## Dsn1 – Kinetochore-associated protein DSN1 homolog in Mus musculus [Q9CYC5]

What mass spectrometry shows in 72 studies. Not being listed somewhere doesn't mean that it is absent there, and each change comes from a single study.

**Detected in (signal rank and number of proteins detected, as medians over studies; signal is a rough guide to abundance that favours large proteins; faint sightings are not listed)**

  bone marrow inflammatory monocytes [no. 1500 of 6700 (1 study)]
  mini-oocytes [no. 1800 of 6000 (1 study)]
  full-grown oocytes [no. 1700 of 4200 (1 study)]
  MEF cells [no. 2400 of 5100 (1 study)]
  1-cell embryo [no. 1700 of 2500 (1 study)]
  late 1-cell embryo [no. 2500 of 5200 (2 studies, 2300 to 2700)]
  pluripotent stem cells [no. 2900 of 7000 (1 study)]
  Th17 cells [no. 2800 of 6000 (1 study)]
  E0771 cells [no. 2800 of 6000 (1 study)]
  mIMCD-3 cells [no. 2600 of 5100 (2 studies, 2500 to 2800)]
  MII oocytes [no. 2700 of 5200 (2 studies, 2600 to 2900)]
  lymph node T cells [no. 3200 of 7000 (1 study)]
  Ba/F3 cells [no. 2900 of 5700 (1 study)]
  Neuro-2a cells [no. 3600 of 7200 (2 studies, 3100 to 4000)]
  bone marrow pro/pre-B cells [no. 2800 of 4200 (1 study)]
  embryonic stem cells [no. 3400 of 5600 (3 studies, 2900 to 4300)]
  spermatocytes [no. 3800 of 7000 (1 study)]
  J774A.1 cells [no. 3500 of 5900 (1 study)]
  T cells [no. 3800 of 6800 (2 studies, 3700 to 3900)]
  Th2 cells [no. 3900 of 7200 (2 studies, 3700 to 4200)]
  ML-1 cells [no. 4000 of 7100 (1 study)]
  blood progenitor cells [no. 4300 of 8300 (1 study)]
  small cell lung cancer cells [no. 3600 of 5700 (1 study)]
  MutuDC cells [no. 3900 of 6400 (1 study)]
  spinal cord stem cell cultures [no. 4300 of 7700 (1 study)]
  immortalized bone marrow-derived macrophages [no. 3600 of 5600 (2 studies, 3100 to 4200)]
  CD4+ T cells [no. 4000 of 6900 (2 studies, 3600 to 4500)]
  hematopoietic progenitor cells [no. 4000 of 6600 (1 study)]
  embryonic fibroblasts [no. 4400 of 7700 (3 studies, 4000 to 4500)]
  muscle stem cells [no. 4100 of 6900 (1 study)]
  CD8+ T cells [no. 4200 of 7100 (5 studies, 3500 to 4900)]
  BMA3.1A7 cells [no. 3800 of 5500 (1 study)]
  pancreatic cancer cells [no. 4300 of 7100 (1 study)]
  spleen [no. 4700 of 8300 (2 studies, 4100 to 5300)]
  NIH-3T3 cells [no. 4300 of 6800 (1 study)]
  thymus [no. 4700 of 7900 (2 studies, 4200 to 5200)]
  round spermatids [no. 4400 of 7000 (1 study)]
  B cells [no. 4600 of 7500 (1 study)]
  spermatogonia [no. 4600 of 7300 (1 study)]
  IMG microglial cells [no. 5000 of 8300 (1 study)]
  anterior presomitic mesoderm [no. 4800 of 7500 (1 study)]
  bone marrow-derived macrophages [no. 5000 of 7800 (1 study)]
  posterior presomitic mesoderm [no. 4800 of 7400 (1 study)]
  somites [no. 4900 of 7500 (1 study)]
  B16-F10 cells [no. 5000 of 7400 (1 study)]
  Hepa 1-6 cells [no. 5200 of 7800 (1 study)]

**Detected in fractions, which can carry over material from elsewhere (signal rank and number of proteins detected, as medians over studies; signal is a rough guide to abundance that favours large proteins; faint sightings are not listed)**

  bone marrow, membranes [no. 2300 of 8900 (1 study)]
  embryonic stem cells, chromatin [no. 2200 of 7900 (1 study)]

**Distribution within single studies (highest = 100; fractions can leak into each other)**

  MII oocytes 100, late 1-cell embryo 92, late 2-cell embryo 29
  late 1-cell embryo 100, MII oocytes 67, late 2-cell embryo 27, morula 27, down to blastocyst 22
  fractions of neural stem cells: nucleus 100, whole 57, cytosol 32

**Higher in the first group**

  activated vs naive — primary B cells from mouse lymph nodes — quantified only in Activated control (n=3)
  LPS and IL-4 (24 h) vs naive — CD19+ B cells sorted from lymph nodes of adult C57BL/6 mice — quantified only in LPS + IL-4 (n=3)
  anti-CD40 + IL-4 (40 h) vs naive — B cells purified from lymph nodes of adult C57BL/6 mice — quantified only in CD40 + IL-4 (n=3)
  anti-IgM (40 h) vs naive — B cells purified from lymph nodes of adult C57BL/6 mice — quantified only in IgM (n=3)
  anti-IgM + anti-CD40 (40 h) vs naive — B cells purified from lymph nodes of adult C57BL/6 mice — quantified only in IgM + CD40 (n=3)
  anti-IgM + anti-CD40 + IL-4 (40 h) vs naive — B cells purified from lymph nodes of adult C57BL/6 mice — quantified only in IgM + CD40 + IL-4 (n=3)
  anti-IgM + IL-4 (40 h) vs naive — B cells purified from lymph nodes of adult C57BL/6 mice — quantified only in IgM + IL-4 (n=3)
  CD3/CD28 stimulation for 48 h vs not stimulated, Foxk1 knockout — CD8+ T cells from wild-type mice — 5.2x (n=4)
  epiblast-like stem cells (72 h) vs 2iL ground state — mouse E14Tg2a embryonic stem cells — quantified only in EpiLSC (n=3)
  2iL to serum/LIF for 3 days vs 2iL — mouse E14Tg2a embryonic stem cells — quantified only in SL day 3 (n=3)
  postnatal day 5 vs day 2 — oocytes isolated from mouse ovaries — 2.6x (n=6)
  postnatal day 21 vs day 15 — oocytes isolated from mouse ovaries — 2.8x (n=6)

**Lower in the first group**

  rapamycin vs no rapamycin, both with anti-IgM + anti-CD40 + IL-4 — primary B cells from mouse lymph nodes, activated in culture — 14x (n=3)
  TLR9 ligand added vs none, in Rock1 knockout B cells stimulated with anti-IgM and anti-CD40 — splenic CD23+ B cells from mice, purified and stimulated in vitro — 1.5x (n=4)
  leukemia with heterozygous mutant IL7R vs control pro/pre-B cells — sorted CD45-intermediate B220-intermediate IgM-negative pro- and pre-B cell precursors from bone marrow of mice — 1.5x (n=3)
  cycloheximide (9 h) vs untreated (9 h) — cultured early preimplantation embryos of mice — 2.3x (n=2)
  cycloheximide (12 h) vs untreated (12 h) — cultured early preimplantation embryos of mice — 2.2x (n=2)
  Elp3 knockout vs control, both with 50 nM rapamycin — mouse EPP2 pancreatic cancer cells with doxycycline-induced Cas9 — 1.5x (n=5)
  Pam3CSK4 priming then transfected lipid IVa vs untreated — immortalized bone-marrow-derived macrophages from mice — quantified only in Untreated (n=3)
  Mycobacterium tuberculosis infection (MOI 5, 24 h) vs uninfected — J774.2 mouse macrophage cells — 1.9x (n=3)
  late 2-cell embryos vs late 1-cell embryos — late 2-cell embryos of B6D2F1 mice vs late 1-cell embryos of B6D2F1 mice — 3.2x (n=2)
  late 2-cell embryo vs late 1-cell embryo — mouse oocytes and preimplantation embryos — 3.7x (n=3)
  IgE and IL-33 vs untreated — cultured primary mouse mast cells — 1.8x (n=4)
  IgE, IL-4 and IL-33 vs untreated — cultured primary mouse mast cells — 3.2x (n=4)
  8F mini-oocytes (day 21) vs in vivo fully grown oocytes — oocyte-like cells (mini-oocytes) induced in culture from mouse embryonic stem cells vs fully grown oocytes collected from ovaries of mice — 2.3x (n=3)
  LPS vs untreated, in ROSA control knockout cells — RAW264.7-Dox-Cas9 mouse macrophage cells with Cas9 induced by doxycycline — 2x (n=3)
  zygotene vs leptotene spermatocytes — sorted male germ cells from mouse testis — 1.6x (n=3)
  4 weeks vs 1 week of age — spleen of C57BL/6J mice — 1.8x (n=10)
  IL-1β and IL-23 (psoriatic) vs IL-7 alone (homeostatic) — in vitro-expanded IL-17-producing γδ T cells from mouse lymph nodes — 1.7x (n=12)

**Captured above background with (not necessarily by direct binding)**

  10 µM sterculic acid vs vehicle, no LPS — streptavidin pull-downs of biotin-tetrazine clicked proteins from mouse DC2.4 dendritic cells — 2.1x (n=3)
  flow-sorted mitotic chromosomes vs mitotic lysate pellet — mitotic lysate pellet of metaphase-arrested mouse E14Tg2a embryonic stem cells — 5x (n=3)

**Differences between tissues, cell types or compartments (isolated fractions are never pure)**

  nucleus vs whole cell input — mouse neural stem cells — 1.7x higher (n=4)
  nucleus vs cytosol — mouse neural stem cells — 2.7x higher (n=4)

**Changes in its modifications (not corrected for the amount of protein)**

  S107 phosphorylation (Q9CYC5): EPO vs untreated, wild-type JAK2 — mouse Ba/F3 pro-B cells expressing JAK2 — 3.4x higher (n=4)
  S107 phosphorylation (Q9CYC5): MEK inhibitor vs DMSO — mouse Ba/F3 pro-B cells expressing JAK2 V617F — quantified only in DMSO (n=4)
  S331 phosphorylation (Q9CYC5): Ybx1 shRNA knockdown vs non-targeting shRNA — mouse Ba/F3 pro-B cells expressing JAK2 V617F — 1.6x lower (n=4)
  S331 phosphorylation (Q9CYC5): quizartinib (24 h) vs untreated — mouse Ba/F3 cells expressing FLT3-ITD with the insertion in the juxtamembrane domain — 1.7x lower (n=4)
  S331 phosphorylation (Q9CYC5): etoposide (0.5 µM, 4 h) vs untreated — mouse embryonic stem cells grown in SILAC medium — 1.6x lower (n=2)
  S331 phosphorylation (Q9CYC5): day 3 vs day 1 after plating, wild-type Erk1 — mouse NIH3T3 cell clones stably expressing human Erk1 — 2.9x lower (n=3)
  S331 phosphorylation (Q9CYC5): day 3 vs day 1 after plating, Erk1 R84H — mouse NIH3T3 cell clones stably expressing human Erk1 — 4.9x lower (n=3)
  S344 phosphorylation (Q9CYC5): ruxolitinib and EPO vs EPO alone, wild-type JAK2 — mouse Ba/F3 pro-B cells expressing JAK2 — quantified only in WT RUX+EPO (n=4)
  S344 phosphorylation (Q9CYC5): etoposide (0.5 µM, 4 h) vs untreated — mouse embryonic stem cells grown in SILAC medium — 2.5x lower (n=2)
  S75 phosphorylation (Q9CYC5): JAK2 V617F vs wild-type JAK2, both untreated — mouse Ba/F3 pro-B cells expressing JAK2 — 2.6x higher (n=4)
  S75 phosphorylation (Q9CYC5): quizartinib (24 h) vs untreated — mouse Ba/F3 cells expressing FLT3-ITD with the insertion in the juxtamembrane domain — 1.9x lower (n=4)
  S79 phosphorylation (Q9CYC5): day 3 vs day 1 after plating, wild-type Erk1 — mouse NIH3T3 cell clones stably expressing human Erk1 — 2.5x lower (n=3)
  S79 phosphorylation (Q9CYC5): full-length Fgfr2 overexpression vs GFP — mouse NMuMG mammary epithelial cells stably expressing the indicated construct — 2x lower (n=4)
  S79 phosphorylation (Q9CYC5): Fgfr2 lacking exon 18 overexpression vs GFP — mouse NMuMG mammary epithelial cells stably expressing the indicated construct — 1.6x lower (n=4)